Protein abundance in livers of germ-free and colonized C57BL/6N mice (rows 1–563 of 5067)

Livers were collected from germ-free mice, raised without any microbes, and from specific pathogen-free mice that carry a normal gut microbiota. Whole-tissue protein digests were labelled with isobaric tandem mass tags and fractionated before LC-MS/MS. The study asked how gut microbial colonization reshapes hepatic lipid metabolism, and this page combines both groups to show what the liver contains overall.

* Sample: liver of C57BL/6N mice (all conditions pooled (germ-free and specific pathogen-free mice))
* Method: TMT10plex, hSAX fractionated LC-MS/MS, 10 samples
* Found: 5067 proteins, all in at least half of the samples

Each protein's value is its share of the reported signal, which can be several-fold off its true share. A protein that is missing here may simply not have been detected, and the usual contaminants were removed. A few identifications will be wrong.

Gene name	Amount (%)
Cps1	1.9
Alb	0.6
Fabp1	0.52
Hbbt1	0.46
Atp5f1a	0.46
Fasn	0.45
Hspd1	0.44
Bhmt	0.43
Aldh1l1	0.42
Ahcy	0.38
Myh9	0.34
Eef1a1	0.34
P4hb	0.31
Pygl	0.31
Aldh2	0.3
Aldob	0.3
Pc	0.3
Hba	0.29
Cat	0.29
Got2	0.28
Glud1	0.28
Acaa2	0.28
Rgn	0.28
Eno1	0.28
Ass1	0.28
Hspa5	0.28
Fbp1	0.27
Sptan1	0.27
Rrbp1	0.27
Eef2	0.26
Hpd	0.26
Acly	0.25
Hsp90b1	0.25
Mthfd1	0.24
Aldh6a1	0.24
Hsp90ab1	0.23
Sardh	0.23
Plec	0.22
Hspa8	0.22
Actn4	0.22
Pdia3	0.21
Gm20425	0.21
C3	0.21
Otc	0.21
Adh1	0.21
Krt8	0.21
Akr1c6	0.21
Asl	0.21
Selenbp1	0.21
Sord	0.2
Atp5f1b	0.2
Pgk1	0.2
Acsl1	0.2
Hspa9	0.2
Hadha	0.2
Actg1/Actb	0.19
Etfa	0.19
Idh1	0.18
Vcp	0.18
Hmgcs2	0.18
Aldh1a1	0.18
Tln1	0.18
Krt18	0.18
Sptbn1	0.18
Pdia4	0.18
Arg1	0.18
Calr	0.18
Flnb	0.18
Mat1a	0.17
Uox	0.17
Iqgap2	0.17
Prdx1	0.17
Anxa6	0.17
Cltc	0.16
Dmgdh	0.16
Nme2	0.16
Hdlbp	0.16
Glul	0.16
Nnt	0.16
Ldha	0.16
Sod1	0.16
Gnmt	0.16
Tubb4b/Tubb4a	0.15
Dync1h1	0.15
Scp2	0.15
Aco2	0.15
Tkfc	0.15
Gsta3	0.15
Tkt	0.15
Agl	0.15
Gstz1	0.15
Aass	0.14
Snd1	0.14
Atp1a1	0.14
Ugp2	0.14
Pgm1	0.14
Ehhadh	0.14
Suclg1	0.14
Tuba1b	0.14
Echs1	0.13
Slc25a5	0.13
Gapdh	0.13
Lap3	0.13
Aco1	0.13
Rdh7	0.13
Mttp	0.13
Gstm1	0.13
Maob	0.13
Hal	0.13
Tufm	0.13
Lrpprc	0.13
Uroc1	0.13
Acox1	0.13
Aldh4a1	0.13
Sdha	0.13
Prdx6	0.13
Pah	0.13
H4c1	0.13
Ces1d	0.13
Rps27a	0.12
Hsd17b4	0.12
Pzp	0.12
Mdh2	0.12
Lrp1	0.12
Ca3	0.12
Rdx	0.12
Pklr	0.12
Hacl1	0.12
Gstp1/Gstp2	0.12
Etfdh	0.12
Vwa8	0.12
Fh	0.12
Stip1	0.12
Vcl	0.12
Acadl	0.12
Acaca	0.12
Me1	0.12
Mdh1	0.12
Fmo3	0.12
Lonp1	0.12
Hspa4	0.11
Slc27a2	0.11
Dpyd	0.11
Por	0.11
Acat1	0.11
Suclg2	0.11
Bdh1	0.11
Idh2	0.11
Got1	0.11
Adk	0.11
Cth	0.11
Aldh9a1	0.11
Dsp	0.11
Eea1	0.11
Hadhb	0.11
Gpd1	0.11
Haao	0.11
Tpi1	0.11
Eprs1	0.11
Aars1	0.11
Slc25a13	0.1
Ces1f	0.1
Gpx1	0.1
Agxt	0.1
Col6a3	0.1
Acadm	0.1
Etfb	0.1
Uba1	0.1
Hyou1	0.1
Fah	0.1
Fmo5	0.1
Acsm1	0.1
Tst	0.1
Qdpr	0.1
Canx	0.1
Cbr1	0.1
Cpt2	0.1
Mia3	0.099
Oat	0.099
Atp2a2	0.099
Ogdh	0.098
Ephx2	0.097
Acadvl	0.097
Apob	0.097
Hspe1	0.097
Fn1	0.097
Ftcd	0.096
Hmgn5	0.095
Prdx5	0.094
Ak2	0.094
Rpn1	0.094
Mccc1	0.092
Akr1a1	0.092
Adh5	0.092
Cct8	0.091
Pls3	0.091
H2bc4/H2bc9/H2bc12/…	0.091
Sucla2	0.091
Xdh	0.091
Dpys	0.091
Abcb11	0.09
Aldh7a1	0.09
Immt	0.09
Pck1	0.09
H1-2	0.09
Hsd11b1	0.089
Lmna	0.089
Rpl4	0.089
Gstk1	0.089
Ivd	0.089
Ak3	0.088
Ahnak	0.088
Eif4g1	0.087
Cyp2e1	0.087
Uqcrc1	0.087
Atp5f1c	0.086
Hgd	0.086
Sptbn2	0.086
Uqcrc2	0.085
Pabpc1	0.085
Mug1	0.084
Vdac1	0.083
Cyp1a2	0.083
Gdi2	0.082
Fga	0.082
Tpm3	0.082
Pgam1	0.082
Aldh1b1	0.081
Rps3	0.08
Sdhb	0.08
Acads	0.08
Akr1d1	0.08
Phb2	0.08
Ppia	0.08
Mmut	0.08
Tgm2	0.08
Rpl6	0.08
Eif4a1	0.079
Gldc	0.079
Ywhae	0.078
Pcca	0.078
Ganab	0.078
Gm20441	0.078
Copa	0.078
Shmt1	0.078
Rpl3	0.077
Ugt1a1	0.077
Shmt2	0.077
Papss2	0.077
Apoa1	0.076
Psmc2	0.076
Tpr	0.076
Trap1	0.076
Ncl	0.076
Cox5b	0.075
Decr1	0.075
Atp5pd	0.075
Bcap31	0.075
Abcd3	0.074
Cluh	0.074
Serpina1a/Serpina1c	0.074
Gcn1	0.074
Utrn	0.073
Fabp5	0.073
Aifm1	0.073
Cox4i1	0.073
Atp5po	0.073
Hsp90aa1	0.072
Ptms	0.072
Aox3	0.072
Aldh8a1	0.072
Cct5	0.072
Dars1	0.071
Rpl5	0.071
Sod2	0.071
Hspg2	0.071
Tars1	0.071
Ap2b1	0.071
Hnrnpk	0.07
Lcp1	0.07
Flna	0.07
Cs	0.069
Eif3a	0.069
Macf1	0.069
Gpt	0.069
Rps3a	0.069
Cyp2c68	0.069
Kyat3	0.068
Acaa1a	0.068
Cand1	0.068
Cyp2d10	0.068
Kmo	0.068
Vars1	0.068
Mup2	0.068
Abat	0.067
Esd	0.067
Cct3	0.067
Eci1	0.067
Rida	0.067
Aldoa	0.067
Chdh	0.067
Ppa1	0.066
Eef1d	0.066
Pfn1	0.065
Gulo	0.065
Ndufs1	0.065
Dld	0.065
Psmd1	0.065
Gatd3	0.065
Mccc2	0.065
Acsf2	0.065
Rack1	0.064
Lmnb1	0.064
Rplp0	0.064
Myo1b	0.064
Serpina3k	0.064
Ces1	0.064
Rpl7a	0.064
Cct4	0.064
Taldo1	0.064
Gpt2	0.064
Rps11	0.064
Cct7	0.063
Rps2	0.063
Npm1	0.063
Fkbp4	0.063
Prodh	0.063
Park7	0.063
Bphl	0.063
Atad3a	0.063
Slc25a15	0.063
Prdx2	0.062
Hibch	0.062
Acsl5	0.062
Gc	0.062
Ranbp2	0.062
Spr	0.062
Amdhd1	0.062
Pdzk1	0.061
Slc27a5	0.061
Myh1	0.061
Acad11	0.061
Actn1	0.061
Gstt1	0.061
Cct2	0.061
Hadh	0.061
Hsph1	0.061
Ugdh	0.061
Psmc3	0.061
Gpi	0.06
Hagh	0.06
Vim	0.06
Lima1	0.06
Gcdh	0.06
Atp11c	0.06
Cbs	0.06
Sec14l2	0.06
Eppk1	0.06
Pccb	0.06
Hnrnpu	0.06
Cfl1	0.06
Cyp2a5	0.06
Dhdh	0.059
Inmt	0.059
Cyp27a1	0.059
Arcn1	0.059
Gphn	0.059
Akr1c13	0.059
Ctnna1	0.058
Dbt	0.058
Tcp1	0.058
Uso1	0.058
Psmd2	0.058
Dlat	0.058
Rpl10a	0.058
Nit2	0.058
Cyp2c37	0.058
Psmd3	0.058
Phb1	0.058
H1-0	0.057
Cyp3a11	0.057
Khk	0.057
Agxt2	0.057
Gclc	0.057
Myh11	0.057
Cyp2c29	0.057
Rps4x	0.056
Cgn	0.056
Ephx1	0.056
Csde1	0.056
Dhrs4	0.056
Ddah1	0.056
Cct6a	0.056
Glyat	0.056
Psmc5	0.056
Pbld2	0.056
Atp5pb	0.055
Pa2g4	0.055
Dbi	0.055
Tpp2	0.055
Golgb1	0.055
Ide	0.055
Ap2a2	0.055
Ugt2b1	0.055
Psmc4	0.055
Ugt2b34	0.054
Fdps	0.054
Aldh3a2	0.054
Numa1	0.054
Ppib	0.054
Hnrnpm	0.054
Akr1c14	0.054
Ywhaz	0.054
Ugt2b17	0.054
Blmh	0.054
Opa1	0.053
Hdgf	0.053
Uggt1	0.053
Rpl13	0.053
Hnrnpc	0.053
Rpl7	0.053
Copb1	0.053
Map4	0.053
Oplah	0.053
Psmd11	0.052
Fmo1	0.052
Cpt1a	0.052
Acad9	0.052
Hmgb1	0.052
Cyp2a12	0.052
Pecr	0.052
Ttc38	0.052
Tjp1	0.052
Timm44	0.052
Copb2	0.052
Cmbl	0.051
Psmc1	0.051
Lactb2	0.051
Hsd17b10	0.051
Gk	0.051
Sfpq	0.051
Rpl17	0.051
Ddx3x/D1Pas1	0.051
Rtcb	0.05
Wdr1	0.05
Dcxr	0.05
Pdcd6ip	0.05
Iigp1	0.05
Cyb5r3	0.05
Gpd2	0.05
Mtarc2	0.05
Cox5a	0.05
Kynu	0.049
Ces3a	0.049
Pipox	0.049
Acad8	0.049
Kng1	0.049
Rps9	0.049
Psap	0.049
Abcc2	0.049
Spta1	0.049
Ddx5	0.049
Rps13	0.049
Nudc	0.048
Prpf8	0.048
Nipsnap1	0.048
Cp	0.048
Psma1	0.048
Pdha1	0.048
Fgb	0.048
Farsb	0.048
Rnh1	0.048
Iars1	0.048
Rpl28	0.048
Psme2	0.048
Gbe1	0.048
Lars1	0.048
Pkm	0.047
Cyp2d26	0.047
Slc25a1	0.047
Ddb1	0.047
Pcbp1	0.047
Gss	0.047
Serbp1	0.047
Nherf1	0.047
Prkcsh	0.047
Msn	0.047
Cyp2b9	0.047
Dstn	0.047
Calu	0.047
Myo18a	0.047
Rpl32	0.047
Plg	0.047
Gsto1	0.047
Ola1	0.047
Sec31a	0.047
Gne	0.047
Col6a1	0.047
Rpl18a	0.046
Rpl23a	0.046
Snrnp200	0.046
Cald1	0.046
Abca6	0.046
Eif2s3x/Eif2s3y	0.046
H6pd	0.046
Afg3l2	0.046
Alad	0.046
Sec14l4	0.046
Dpp3	0.045
Pcyt2	0.045
Pebp1	0.045
Cap1	0.045
Aldh1a7	0.045
Calm1	0.045
Hebp1	0.045
Prep	0.045
Gm5093	0.044
Hmgcl	0.044
Anxa5	0.044
Suox	0.044
Ddc	0.044
Yars1	0.044
Cyp2f2	0.044
Thrap3	0.044
Naprt	0.044
Vps35	0.044
Rars1	0.044
Ppid	0.044
Hmgcs1	0.043
Kars1	0.043
Eif5b	0.043
Dhx15	0.043
Col1a1	0.043
Usp9x	0.043
Hnrnpa2b1	0.043
Pdhb	0.043
Letm1	0.043
Ces2e	0.043
Gm4952	0.043
Tomm70	0.043
Rpl10/Rpl10l	0.043
Cyc1	0.043
Cryz	0.043
H3-3a/H3-5	0.043
Apoe	0.042
Eif2s1	0.042
Khsrp	0.042
C4b/C4a	0.042
A1cf	0.042
Nadk2	0.042
Uqcrh	0.042
Mvp	0.042
Acacb	0.042
Lrrc59	0.042
Lta4h	0.042
Bckdha	0.042
Egfr	0.042
Fech	0.042
Fgg	0.042
Cisd1	0.042
Eef1g	0.042
Acat2	0.042
Qars1	0.042

Carbamoyl-phosphate synthase 1 ranks first and is joined near the top by the other urea-cycle enzymes ornithine transcarbamylase, argininosuccinate synthase and argininosuccinate lyase, as expected for hepatocytes. The lipogenic enzymes fatty acid synthase and ATP-citrate synthase, along with liver fatty acid-binding protein, also rank highly, reflecting the organ's central role in fatty acid synthesis. Hemoglobin chains come from the blood that perfuses the liver, while complement C3 is made and secreted by hepatocytes themselves. Values are each protein's share of the total signal, not absolute amounts.